# MAPDA (N6-Methyl-AMP deaminase), Homo sapiens

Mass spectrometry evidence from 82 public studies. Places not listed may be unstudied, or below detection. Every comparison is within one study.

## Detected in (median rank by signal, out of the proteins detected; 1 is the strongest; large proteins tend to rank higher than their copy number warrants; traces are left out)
• soleus muscle [#1500 of 3600 (1 study)]
• left ventricle myocardium [#1500 of 2700 (1 study)]
• skeletal muscle [#2000 of 4700 (3 studies, 1900 to 3000)]
• bone marrow mesenchymal stromal cells [#2400 of 5800 (1 study)]
• right ventricle myocardium [#1600 of 2600 (1 study)]
• testis [#2500 of 5700 (1 study)]
• prostate cancer organoids [#3000 of 7100 (1 study)]
• left ventricle [#2600 of 5600 (4 studies, 2500 to 3100)]
• stem cell-derived cardiomyocyte aggregates [#2300 of 4000 (1 study)]
• right atrium [#2600 of 5200 (2 studies, 2200 to 3000)]
• myocardium [#3000 of 6000 (1 study)]
• heart left ventricle [#3000 of 5500 (1 study)]
• liver [#3500 of 7500 (2 studies, 2500 to 4600)]
• fibroblasts [#3700 of 7600 (1 study)]
• cerebral organoids [#3400 of 6100 (1 study)]
• interventricular septum [#3400 of 5400 (1 study)]
• left atrium [#3400 of 5300 (1 study)]
• mammary xenograft tumor (Homo sapiens with Mus musculus) [#4300 of 8100 (1 study)]
• iPSC-derived dopaminergic neurons [#4600 of 8800 (1 study)]
• PC-3 cells [#4700 of 9000 (1 study)]
• PANC-1 cells [#4500 of 8200 (2 studies, 4100 to 4900)]
• OCI-Ly1 cells [#4400 of 7900 (1 study)]
• HEK293T cells [#4500 of 8100 (2 studies, 4100 to 5000)]
• articular chondrocytes [#4400 of 7200 (1 study)]
• COR-L24 cells [#4900 of 8500 (1 study)]
• choroid plexus organoids [#4200 of 6300 (1 study)]
• K562 cells [#4700 of 7500 (9 studies, middle half 3800 to 5100)]
• 22Rv1 cells [#4600 of 7300 (1 study)]
• THP-1 macrophages [#4600 of 7100 (1 study)]
• MM.1S cells [#5000 of 8300 (1 study)]
• LNCaP AI cells [#4500 of 6700 (1 study)]
• LM2 cells [#4800 of 7400 (1 study)]
• kidney tubular epithelial cells [#5400 of 9200 (1 study)]
• HFFF-TERT fibroblasts (Homo sapiens with Human betaherpesvirus 5) [#5000 of 7800 (1 study)]
• THP-1 macrophages (Homo sapiens with Vaccinia virus) [#4900 of 7200 (1 study)]
• SEM cells [#5200 of 8100 (1 study)]
• SUM159PT cells [#5000 of 7200 (1 study)]
• SH-SY5Y cells [#5900 of 9400 (5 studies, 4900 to 6500)]
• HMC3 cells [#5500 of 8200 (1 study)]
• 1321N1 cells [#6500 of 11000 (1 study)]
• SK-MEL-28 cells [#6600 of 11000 (1 study)]
• HT-29 cells [#6200 of 9400 (2 studies)]
• iPSC-derived macrophages [#6100 of 9100 (1 study)]
• Huh7 cells [#6700 of 10000 (2 studies, 5900 to 7400)]
• prostate cancer cells [#6400 of 9600 (1 study)]
• Merkel cell carcinoma xenograft tumor (Homo sapiens with Mus musculus) [#7400 of 11000 (1 study)]

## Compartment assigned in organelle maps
• cytosol [HEK293 cells, iNeurons]

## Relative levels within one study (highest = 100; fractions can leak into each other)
• haematopoietic and lymphoid cancer cell lines 100, skin cancer cell lines 80, stomach cancer cell lines 79, kidney cancer cell lines 68, down to ovary cancer cell lines 40
• SK-BR-3 cells 100, HCC1937 cells 68, HCC1569 cells 66, HCC1187 cells 66, down to HCC1954 cells 32
• T47D cells 100, BT-20 cells 68, HCC1419 cells 66, MDA-MB-157 cells 61, down to CAL-51 cells 37
• COG-LL-394h cells 100, PEER cells 88, LC4-1 cells 77, TMD5 cells 74, down to HAL-01 cells 20

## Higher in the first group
• bleomycin (60 ug/mL, 72 h) vs DMSO control [human A549 lung adenocarcinoma cells]: 1.8x (n=5)
• Torin vs DMSO [cultured human cells (FamC set)]: 1.4x (n=4)
• chronic heat stress 39 °C for 4 days vs 37 °C, Hsp90β knockout [human HEK293T cells]: 3.6x (n=3)
• day 7 vs day 0 of differentiation [human imBMEP-A immortalized bone marrow erythroid progenitor cells]: 1.7x (n=8)
• day 4 vs day 0 of neuronal differentiation [H9 human embryonic stem cells differentiating into induced neurons by NGN2 induction]: 1.8x (n=2)
• day 6 vs day 0 of neuronal differentiation [H9 human embryonic stem cells differentiating into induced neurons by NGN2 induction]: 1.9x (n=2)
• day 8 vs day 0 of neuronal differentiation [H9 human embryonic stem cells differentiating into induced neurons by NGN2 induction]: 2.2x (n=2)
• day 10 vs day 0 of neuronal differentiation [H9 human embryonic stem cells differentiating into induced neurons by NGN2 induction]: 2.6x (n=2)
• day 12 vs day 0 of neuronal differentiation [H9 human embryonic stem cells differentiating into induced neurons by NGN2 induction]: 2.5x (n=2)
• day 7 of neuronal induction vs undifferentiated iPSCs [human iPSC-derived cells carrying doxycycline-inducible NGN2, cultured feeder-free]: 5.5x (n=3)
• day 14 of neuronal induction vs undifferentiated iPSCs [human iPSC-derived cells carrying doxycycline-inducible NGN2, cultured feeder-free]: 3.5x (n=3)
• day 10 of neuronal differentiation vs undifferentiated iPSCs [human KOLF2.1J iPSCs differentiated into neurons in culture]: 3.6x (n=5)
• day 14 of neuronal differentiation vs undifferentiated iPSCs [human KOLF2.1J iPSCs differentiated into neurons in culture]: 4x (n=5)
• day 21 of neuronal differentiation vs undifferentiated iPSCs [human KOLF2.1J iPSCs differentiated into neurons in culture]: 3.3x (n=5)
• day 28 of neuronal differentiation vs undifferentiated iPSCs [human KOLF2.1J iPSCs differentiated into neurons in culture]: 1.7x (n=5)
• LNCaP prostate cancer cells vs benign RWPE-1 cells, both in MEM [human LNCaP prostate cancer cells vs human RWPE-1 benign prostate epithelial cells]: 1.7x (n=3)
• long-term estrogen deprivation vs parental regular medium [human MCF7 breast cancer cells]: 2.4x (n=3)
• PC3 prostate cancer cells vs benign RWPE-1 cells, both in MEM [human PC3 prostate cancer cells vs human RWPE-1 benign prostate epithelial cells]: 1.9x (n=3)
• day 3 vs day 0 of neuronal induction, 2D culture [human ReNcell neural stem cells differentiated into neurons]: 1.8x (n=2)
• day 8 vs day 0 of neuronal induction, 2D culture [human ReNcell neural stem cells differentiated into neurons]: 1.9x (n=2)
• day 18 vs day 0 of neuronal induction, 2D culture [human ReNcell neural stem cells differentiated into neurons]: 2.1x (n=2)
• heterozygous USP7 knockout vs wild type, differentiated [human SH-SY5Y neuroblastoma cells]: 2.4x (n=3)
• differentiation for 10 days vs undifferentiated, wild type [human SH-SY5Y neuroblastoma cells]: 1.7x (n=3)

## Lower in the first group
• TGS1 knockdown vs control shRNA [human acute myeloid leukaemia cells]: 1.6x (n=3)
• chronic heat stress 39 °C for 1 day vs 37 °C, wild type [human HEK293T cells]: 1.8x (n=3)
• chronic heat stress 39 °C for 4 days vs 37 °C, wild type [human HEK293T cells]: 1.9x (n=3)
• iPSC 201B7 vs parental dermal fibroblasts [human induced pluripotent stem cells 201B7 vs human dermal fibroblasts HDF1388 in culture]: 1.8x (n=3)
• erdafitinib-resistant vs parental [human JMSU1 bladder cancer cells]: 1.8x (n=3)
• JNJ-64619178 plus indisulam (96 h) vs DMSO [human PSN1 pancreatic cancer cells]: 3.2x (n=8)
• 48 h after enzymatic dissociation vs undissociated monolayer [human induced pluripotent stem cell-derived retinal pigment epithelium monolayers]: 1.3x (n=3)

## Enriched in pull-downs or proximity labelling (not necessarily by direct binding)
• miniTurbo-NEDD4-1 proximity labeling vs miniTurbo alone [streptavidin pull-downs of biotinylated proteins from human T-REx Flp-In HEK293 cells expressing Flag-miniTurbo]: quantified only in NEDD4-1 bait (n=2)

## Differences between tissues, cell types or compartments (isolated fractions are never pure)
• nucleus vs cytosol, resting cells [Homo sapiens CD4+ T cells]: 3.6x lower (n=3)
• membrane/organelle fraction vs cytosol, resting cells [Homo sapiens CD4+ T cells]: 3.4x lower (n=3)